== Proteome of human soleus muscle biopsies taken from astronauts before a long spaceflight (1 to 199 of 5775) ==

Biopsies of the soleus, a postural calf muscle made up mostly of slow, oxidative fibers, were taken from astronauts before a six-month mission on the International Space Station. Whole-muscle lysates were digested and measured by label-free mass spectrometry. These preflight samples are the on-Earth baseline against which changes from weightlessness and later reloading are judged.

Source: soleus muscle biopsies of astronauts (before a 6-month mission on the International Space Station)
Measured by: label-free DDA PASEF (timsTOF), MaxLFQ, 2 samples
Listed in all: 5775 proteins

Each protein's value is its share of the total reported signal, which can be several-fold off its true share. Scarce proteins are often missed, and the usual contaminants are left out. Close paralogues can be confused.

MB [P02144]: 3.1%
MYL3 [P08590]: 2.9%
ACTA1 [P68133]: 2.7%
MYL2 [P10916]: 2.2%
CKM [P06732]: 2.2%
HBB [P68871]: 2%
TPM3 [P06753]: 1.7%
MYH7 [P12883]: 1.6%
CA3 [P07451]: 1.3%
HBA1 [P69905]: 1.3%
ATP5F1B [P06576]: 0.98%
MYL1 [P05976]: 0.98%
ALDOA [P04075]: 0.93%
MDH2 [P40926]: 0.91%
TNNI1 [P19237]: 0.9%
ENO3 [P13929]: 0.89%
CKMT2 [P17540]: 0.84%
TNNT1 [P13805]: 0.83%
ALB [P02768]: 0.81%
TPM1 [Q6ZN40]: 0.78%
TNNC1 [P63316]: 0.74%
MYH2 [Q9UKX2]: 0.74%
GAPDH [P04406]: 0.71%
TPM2 [P07951]: 0.69%
IDH2 [P48735]: 0.65%
TPI1 [P60174]: 0.63%
MYBPC1 [Q00872]: 0.6%
ACTN2 [P35609]: 0.58%
FABP3 [P05413]: 0.55%
MYL11 [Q96A32]: 0.53%
FHL1 [Q13642]: 0.52%
LDB3 [O75112]: 0.46%
ATP5F1A [P25705]: 0.46%
HSPB6 [O14558]: 0.46%
ATP2A2 [P16615]: 0.45%
TNNC2 [P02585]: 0.42%
CASQ1 [P31415]: 0.42%
PGAM2 [P15259]: 0.42%
PYGM [P11217]: 0.41%
UQCRC2 [P22695]: 0.4%
CRYAB [P02511]: 0.38%
SLC25A4 [P12235]: 0.36%
PKM [P14618]: 0.35%
MYL6B [P14649]: 0.33%
TALDO1 [P37837]: 0.31%
NEB [A0A087X1N7]: 0.31%
TTN [Q8WZ42]: 0.28%
ALDH3A2 [P51648]: 0.28%
CHMP4A [E9PQI5]: 0.28%
ALDOC [P09972]: 0.28%
PLIN4 [Q96Q06]: 0.27%
ANKRD2 [Q9GZV1]: 0.27%
COX7A1 [P24310]: 0.27%
PEBP1 [P30086]: 0.27%
COX5A [P20674]: 0.26%
ATP5PB [P24539]: 0.26%
MTUS1 [Q9ULD2]: 0.26%
CSRP3 [P50461]: 0.25%
TNNT3 [P45378]: 0.24%
MYOZ1 [Q9NP98]: 0.24%
MYH1 [P12882]: 0.24%
PDLIM5 [Q96HC4]: 0.24%
MDH1 [P40925]: 0.23%
PFKM [P08237]: 0.23%
SOD1 [P00441]: 0.23%
TUT7 [Q5VYS8]: 0.23%
DES [P17661]: 0.22%
MYOM1 [P52179]: 0.21%
FLNC [Q14315]: 0.21%
GOT2 [P00505]: 0.21%
EEF1A2 [Q05639]: 0.21%
UQCRFS1 [P47985]: 0.2%
SCGB2A1 [O75556]: 0.2%, found in 1 of 2
HSPB1 [P04792]: 0.2%
CYC1 [P08574]: 0.19%
NDUFB9 [Q9Y6M9]: 0.19%
GATD3 [P0DPI2]: 0.19%
GOT1 [P17174]: 0.19%
COX4I1 [P13073]: 0.19%
YWHAE [P62258]: 0.18%
ACO2 [Q99798]: 0.18%
VDAC1 [P21796]: 0.18%
SRP72 [O76094]: 0.18%
KRT8 [P05787]: 0.18%
CA2 [P00918]: 0.17%
HSPA8 [P11142]: 0.17%
PGK1 [P00558]: 0.17%
SOD2 [P04179]: 0.17%
MYOM2 [P54296]: 0.17%
UQCRC1 [P31930]: 0.17%
PDLIM3 [Q53GG5]: 0.17%
ACADVL [P49748]: 0.17%
ACTBL2 [Q562R1]: 0.16%
SLC44A2 [Q8IWA5]: 0.16%, found in 1 of 2
LDHA [P00338]: 0.16%
NNT [Q13423]: 0.16%
H2BC4/H2BC12L/H2BC12/… [P62807]: 0.15%
ACTG1 [P63261]: 0.15%
GPD1 [P21695]: 0.15%
NDUFA4 [O00483]: 0.14%
AKR1B1 [P15121]: 0.14%
UQCRB [P14927]: 0.14%
HBD [P02042]: 0.14%
PDHB [P11177]: 0.14%
KHSRP [Q92945]: 0.14%
GMPS [P49915]: 0.14%
NDUFS1 [P28331]: 0.14%
MYOT [Q9UBF9]: 0.14%
VDAC3 [Q9Y277]: 0.14%
AK1 [P00568]: 0.13%
CYCS [P99999]: 0.13%
IMMT [Q16891]: 0.13%
JAK1 [P23458]: 0.13%
HSPD1 [P10809]: 0.13%
ACAT1 [P24752]: 0.13%
ECH1 [Q13011]: 0.13%
GPI [P06744]: 0.13%
ATP5F1D [P30049]: 0.13%
VTI1A [Q96AJ9]: 0.13%, found in 1 of 2
CFL2 [Q9Y281]: 0.13%
FH [P07954]: 0.13%
TRIP12 [Q14669]: 0.12%
DDX10 [Q13206]: 0.12%
UBN2 [Q6ZU65]: 0.12%
ATP2A1 [O14983]: 0.12%
UMPS [P11172]: 0.12%
RPL6 [Q02878]: 0.12%
MYOM3 [Q5VTT5]: 0.12%
BLOC1S2 [Q6QNY1]: 0.12%
MPI [P34949]: 0.12%
HADHA [P40939]: 0.12%
CS [O75390]: 0.12%
ATP5ME [P56385]: 0.12%
PDHA1 [P08559]: 0.12%
PRDX3 [P30048]: 0.11%
AHNAK [Q09666]: 0.11%
ENO1 [P06733]: 0.11%
MT-CO2 [P00403]: 0.11%
CKB [P12277]: 0.11%
ATP5MK [Q96IX5]: 0.11%
SDHA [P31040]: 0.11%
PADI2 [Q9Y2J8]: 0.11%
STK25 [O00506]: 0.11%
PRDX2 [P32119]: 0.11%
FBP2 [O00757]: 0.11%
TF [P02787]: 0.11%
HADHB [P55084]: 0.11%
DLD [P09622]: 0.11%
EIF2B3 [Q9NR50]: 0.1%
HSPB7 [Q9UBY9]: 0.1%
PLN [P26678]: 0.1%
AMPD1 [P23109]: 0.1%
TRIM72 [Q6ZMU5]: 0.1%
ATP5MG [O75964]: 0.1%
PRDX1 [Q06830]: 0.1%
HSPA1B/HSPA1A [P0DMV9]: 0.1%
COX5B [P10606]: 0.1%
GDI2 [P50395]: 0.1%
CASK [O14936]: 0.1%
RPS27A/UBC [P62979]: 0.099%
LDHB [P07195]: 0.099%
YWHAG [P61981]: 0.097%
PNN [Q9H307]: 0.096%
ATP5F1C [P36542]: 0.096%
KLHL41 [O60662]: 0.095%
DBI [P07108]: 0.094%
COL7A1 [Q02388]: 0.093%
IGKC [P01834]: 0.091%
SUCLA2 [Q9P2R7]: 0.09%
NDUFB10 [O96000]: 0.09%
CCP110 [O43303]: 0.089%, found in 1 of 2
ITSN1 [Q15811]: 0.089%
ETFA [P13804]: 0.089%
VDAC2 [P45880]: 0.087%
IDI2 [Q9BXS1]: 0.086%
SMYD1 [Q8NB12]: 0.086%
CYB5R1 [Q9UHQ9]: 0.085%
PUS7 [Q96PZ0]: 0.085%
GBF1 [Q92538]: 0.084%
GLO1 [Q04760]: 0.084%
TNNI2 [P48788]: 0.083%
H3BN98 – 40S ribosomal protein S15a: 0.083%
HNRNPK [P61978]: 0.082%
NIPSNAP2 [O75323]: 0.082%
RUFY1 [Q96T51]: 0.081%
GYG1 [P46976]: 0.081%
HSP90AB1 [P08238]: 0.08%
RAB7A [P51149]: 0.08%
PARK7 [Q99497]: 0.08%
BIN1 [O00499]: 0.08%
H4C1 [P62805]: 0.079%
ATP5PD [O75947]: 0.079%
COQ9 [O75208]: 0.079%
ACYP2 [P14621]: 0.079%
CA1 [P00915]: 0.078%
APOA1 [P02647]: 0.077%
NDUFS8 [O00217]: 0.077%
ANXA2/ANXA2P2 [P07355]: 0.076%
CAP2 [P40123]: 0.076%

Slow-fiber isoforms lead the sarcomeric proteins: myosin-7 (MYH7) over myosin-2, slow troponins TNNI1, TNNT1 and TNNC1, and myosin light chain 3 (MYL3). This fits a soleus rich in type 1 fibers, and myoglobin, creatine kinase and mitochondrial ATP synthase also rank near the top. Hemoglobin and albumin come from blood retained in the biopsy, not from muscle fibers.